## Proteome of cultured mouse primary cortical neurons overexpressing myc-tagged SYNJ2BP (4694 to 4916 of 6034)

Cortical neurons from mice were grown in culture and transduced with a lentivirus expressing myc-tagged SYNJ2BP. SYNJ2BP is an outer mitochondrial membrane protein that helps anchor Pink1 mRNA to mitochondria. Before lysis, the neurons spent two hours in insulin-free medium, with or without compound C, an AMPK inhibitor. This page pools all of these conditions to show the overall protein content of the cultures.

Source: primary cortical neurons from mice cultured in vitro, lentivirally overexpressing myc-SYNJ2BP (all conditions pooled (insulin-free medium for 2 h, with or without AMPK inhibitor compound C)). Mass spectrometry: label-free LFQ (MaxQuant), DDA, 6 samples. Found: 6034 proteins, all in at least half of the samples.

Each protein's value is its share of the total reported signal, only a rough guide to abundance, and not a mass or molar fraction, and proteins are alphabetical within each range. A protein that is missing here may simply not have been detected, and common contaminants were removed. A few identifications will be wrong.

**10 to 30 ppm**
Aagab (Alpha- and gamma-adaptin-binding protein p34); Aar2 (Protein AAR2 homolog); Aars2 (Alanine--tRNA ligase, mitochondrial); Abcd1 (ATP-binding cassette sub-family D member 1); Adcy5 (Adenylate cyclase type 5); Adcy9 (Adenylate cyclase type 9); Agfg2 (Arf-GAP domain and FG repeat-containing protein 2); Ankle2 (Ankyrin repeat and LEM domain-containing protein 2); Ano8 (Anoctamin-8); Arfgap3 (ADP-ribosylation factor GTPase-activating protein 3); Arhgap44 (Rho GTPase-activating protein 44); Atp8a2 (Phospholipid-transporting ATPase IB); B4galnt1 (Beta-1,4 N-acetylgalactosaminyltransferase 1); Bbc3 (Bcl-2-binding component 3); Bmerb1 (bMERB domain-containing protein 1); Bola3 (BolA-like protein 3); Braf (Serine/threonine-protein kinase B-raf); Brd1 (Bromodomain-containing protein 1); Brd8 (Bromodomain-containing protein 8); Cbll1 (E3 ubiquitin-protein ligase Hakai); Cdc40 (Pre-mRNA-processing factor 17); Cdh11 (Cadherin-11); Cdh4 (Cadherin-4); Cdh8 (Cadherin-8); Celf3 (CUGBP Elav-like family member 3); Cep170b (Centrosomal protein of 170 kDa protein B); Chm (Rab proteins geranylgeranyltransferase component A 1); Cldnd1 (Claudin domain-containing protein 1); Clu (Clusterin); Cog6 (Conserved oligomeric Golgi complex subunit 6).
Crtc1 (CREB-regulated transcription coactivator 1); Csmd1 (CUB and sushi domain-containing protein 1); Csnk1g1 (Casein kinase I isoform gamma-1); Cspg4 (Chondroitin sulfate proteoglycan 4); Ctnnbip1 (Beta-catenin-interacting protein 1); Ctps2 (CTP synthase 2); Ctu2 (Cytoplasmic tRNA 2-thiolation protein 2); Custos (Protein CUSTOS); Cwc27 (Spliceosome-associated protein CWC27 homolog); Cyth3 (Cytohesin-3); Dcaf8 (DDB1- and CUL4-associated factor 8); Dctpp1 (dCTP pyrophosphatase 1); Dcun1d3 (DCN1-like protein 3); Ddx19b (RNA helicase); Ddx28 (Probable ATP-dependent RNA helicase DDX28); Dhx32 (Putative pre-mRNA-splicing factor ATP-dependent RNA helicase DHX32); Dmd (Dystrophin Dp71 delta110 isoform); Dnajc16 (DnaJ homolog subfamily C member 16); Dnph1 (5-hydroxymethyl-dUMP N-hydrolase); Dock4 (Dedicator of cytokinesis protein 4); Dpp10 (Inactive dipeptidyl peptidase 10); Egln1 (Egl nine homolog 1); Eif2s3y (Eukaryotic translation initiation factor 2 subunit 3, Y-linked); Emg1 (Ribosomal RNA small subunit methyltransferase NEP1); Esyt1 (Extended synaptotagmin-1); F8a1 (40-kDa huntingtin-associated protein); Fam124a (Family with sequence similarity 124, member A); Fastkd2 (FAST kinase domain-containing protein 2, mitochondrial); Fgd1 (FYVE, RhoGEF and PH domain-containing protein 1); Fig4 (Polyphosphoinositide phosphatase).
Frmd4b (FERM domain-containing protein 4B); Fto (Alpha-ketoglutarate-dependent dioxygenase FTO); Fut11 (GDP-fucose protein O-fucosyltransferase 4); Gab2 (GRB2-associated-binding protein 2); Gatc (Glutamyl-tRNA(Gln) amidotransferase subunit C, mitochondrial); Gdpd5 (Glycerophosphodiester phosphodiesterase domain-containing protein 5); Gemin5 (Gem-associated protein 5); Glcci1 (Glucocorticoid-induced transcript 1 protein); Gnpda1 (Glucosamine-6-phosphate deaminase 1); Golga7 (Golgin subfamily A member 7); Grik2 (Glutamate receptor ionotropic, kainate 2); Grm7 (Metabotropic glutamate receptor 7); Gtdc1 (tRNA-queuosine alpha-mannosyltransferase); Gtf2e1 (General transcription factor IIE subunit 1); Gtf2f2 (General transcription factor IIF subunit 2); Gtpbp8 (GTP-binding protein 8); Hdac9 (Histone deacetylase 9); Hk2 (Hexokinase-2); Hspbp1 (Hsp70-binding protein 1); Ints1 (Integrator complex subunit 1); Iqgap1 (Ras GTPase-activating-like protein IQGAP1); Itga3 (Integrin alpha-3); Jtb (Protein JTB); Jund (Transcription factor JunD); Kdm3b (Lysine-specific demethylase 3B); Kif1b (Kinesin-like protein KIF1B); Lage3 (EKC/KEOPS complex subunit Lage3); Lipt2 (Octanoyl-[acyl-carrier-protein]:protein N-octanoyltransferase LIPT2, mitochondrial); Lpl (Lipoprotein lipase); Lrp8 (Low-density lipoprotein receptor-related protein 8).
Lrrc58 (Leucine-rich repeat-containing protein 58); Lrsam1 (E3 ubiquitin-protein ligase LRSAM1); Lyplal1 (Lysophospholipase-like protein 1); Map3k7 (Mitogen-activated protein kinase kinase kinase 7); Matcap1 (Microtubule-associated tyrosine carboxypeptidase 1); Mcmbp (Mini-chromosome maintenance complex-binding protein); Mdga2 (MAM domain-containing glycosylphosphatidylinositol anchor protein 2); Meak7 (MTOR-associated protein MEAK7); Med20 (Mediator of RNA polymerase II transcription subunit 20); Med28 (Mediator of RNA polymerase II transcription subunit 28); Mef2c (Myocyte-specific enhancer factor 2C); Meis2/Meis1 (Homeobox protein Meis2); Mepce (7SK snRNA methylphosphate capping enzyme); Mphosph10 (U3 small nucleolar ribonucleoprotein protein MPP10); Mri1 (Methylthioribose-1-phosphate isomerase); Msh2 (DNA mismatch repair protein Msh2); Mt2 (Metallothionein-2); Mt3 (Metallothionein-3); Mta3 (Metastasis-associated protein MTA3); Mtmr3 (Phosphatidylinositol-3,5-bisphosphate 3-phosphatase MTMR3); Mtss1 (Protein MTSS 1); Nanp (N-acylneuraminate-9-phosphatase); Ncapd2 (Condensin complex subunit 1); Neurl4 (Neuralized-like protein 4); Nop53 (Ribosome biogenesis protein NOP53); Npdc1 (Neural proliferation differentiation and control protein 1); Nr4a3 (Nuclear receptor subfamily 4 group A member 3); Nrf1 (Nuclear respiratory factor 1); Nsun4 (5-cytosine rRNA methyltransferase NSUN4); Ntng2 (Netrin-G2).
Nubp2 (Cytosolic Fe-S cluster assembly factor NUBP2); Nyap1 (Neuronal tyrosine-phosphorylated phosphoinositide-3-kinase adapter 1); Olfm2 (Noelin-2); Osbpl5 (Oxysterol-binding protein-related protein 5); Pars2 (Probable proline--tRNA ligase, mitochondrial); Pdlim5 (PDZ and LIM domain protein 5); Pex1 (Peroxisomal ATPase PEX1); Phax (Phosphorylated adapter RNA export protein); Pik3r2 (Phosphatidylinositol 3-kinase regulatory subunit beta); Plekha5 (Pleckstrin homology domain containing, family A member 5); Plekho1 (Pleckstrin homology domain-containing family O member 1); Plscr3 (Phospholipid scramblase 3); Ppp1r12c (Protein phosphatase 1 regulatory subunit 12C); Prelid3a (PRELI domain containing protein 3A); Prkdc (DNA-dependent protein kinase catalytic subunit); Psme3ip1 (PSME3-interacting protein); Ptpre (Receptor-type tyrosine-protein phosphatase epsilon); Ptrhd1 (Putative peptidyl-tRNA hydrolase PTRHD1); Pts (6-pyruvoyl tetrahydrobiopterin synthase); Pwwp3a (PWWP domain-containing DNA repair factor 3A); Q9D9H8 (Mitochondrial protein C2orf69 homolog); Qsox2 (Sulfhydryl oxidase 2); R3hdm2 (R3H domain-containing protein 2); Rab15 (Ras-related protein Rab-15); Rab22a (Ras-related protein Rab-22A); Rab3ip (Rab-3A-interacting protein); Rasgrp2 (RAS guanyl-releasing protein 2); Rbm45 (RNA-binding protein 45); Rcc1l (RCC1-like G exchanging factor-like protein); Rem2 (GTP-binding protein REM 2).
Rfc2 (Replication factor C subunit 2); Rida (2-iminobutanoate/2-iminopropanoate deaminase); Riok3 (Serine/threonine-protein kinase RIO3); Rnf20 (E3 ubiquitin-protein ligase BRE1A); Rnf7 (RING-box protein 2); Rpia (Ribose-5-phosphate isomerase); Rps19bp1 (Active regulator of SIRT1); Rusf1 (RUS family member 1); Rybp (RING1 and YY1-binding protein); Sanbr (SANT and BTB domain regulator of class switch recombination); Sc5d (Lathosterol oxidase); Scoc (Short coiled-coil protein); Sdhaf1 (Succinate dehydrogenase assembly factor 1, mitochondrial); Sec23b (Protein transport protein Sec23B); Sema4g (Semaphorin-4G); Sfr1 (Swi5-dependent recombination DNA repair protein 1 homolog); Sh3gl3 (Endophilin-A3); Shisa9 (Protein shisa-9); Skic2 (Superkiller complex protein 2); Slc25a14 (Brain mitochondrial carrier protein 1); Slc30a5 (Proton-coupled zinc antiporter SLC30A5); Slc38a9 (Neutral amino acid transporter 9); Slc4a10 (Sodium-driven chloride bicarbonate exchanger); Smim12 (Small integral membrane protein 12); Snph (Syntaphilin); Snrnp27 (U4/U6.U5 small nuclear ribonucleoprotein 27 kDa protein); Sp4 (Transcription factor Sp4); Spock3 (Testican-3); Sptbn4 (Spectrin beta chain); Sptlc2 (Serine palmitoyltransferase 2).
Stard7 (StAR-related lipid transfer protein 7, mitochondrial); Stk11 (Serine/threonine-protein kinase STK11); Stxbp5l (Syntaxin-binding protein 5-like); Sugp1 (SURP and G-patch domain-containing protein 1); Sv2b (Synaptic vesicle glycoprotein 2B); Tarbp2 (RISC-loading complex subunit TARBP2); Tbc1d15 (TBC1 domain family member 15); Tbc1d9 (TBC1 domain family member 9); Tbr1 (T-box brain protein 1); Tcf25 (Ribosome quality control complex subunit TCF25); Ten1 (CST complex subunit TEN1); Timp2 (Metalloproteinase inhibitor 2); Tmem126b (Complex I assembly factor TMEM126B, mitochondrial); Tmem127 (Transmembrane protein 127); Tmem130 (Transmembrane protein 130); Tmem177 (Transmembrane protein 177); Tmem50b (Transmembrane protein 50B); Tmod3 (Tropomodulin-3); Tnr (Tenascin-R); Tor2a (Torsin-2A); Tspan14 (Tetraspanin-14); Ttbk1 (Tau-tubulin kinase 1); Tubgcp3 (Gamma-tubulin complex component 3); Uap1 (UDP-N-acetylhexosamine pyrophosphorylase); Ubr3 (E3 ubiquitin-protein ligase UBR3); Unc5c (Netrin receptor UNC5C); Uqcc4 (Ubiquinol-cytochrome c reductase complex assembly factor 4); Uqcc6 (Ubiquinol-cytochrome c reductase complex assembly factor 6); Usp22 (Ubiquitin carboxyl-terminal hydrolase 22); Utp14a (U3 small nucleolar RNA-associated protein 14 homolog A).
Vash1 (Tubulinyl-Tyr carboxypeptidase 1); Wdr75 (WD repeat-containing protein 75); Wnk1 (Serine/threonine-protein kinase WNK1); Wwp1 (NEDD4-like E3 ubiquitin-protein ligase WWP1); Xrcc6 (X-ray repair cross-complementing protein 6); Ybx2 (Y-box-binding protein 2); Zdhhc21 (Palmitoyltransferase ZDHHC21); Zfp275 (Zinc finger protein 275); Zfyve1 (Zinc finger FYVE domain-containing protein 1); Zfyve27 (Protrudin); Znf346 (Zinc finger protein 346); Znf598 (E3 ubiquitin-protein ligase ZNF598); Zng1 (Zinc-regulated GTPase metalloprotein activator 1).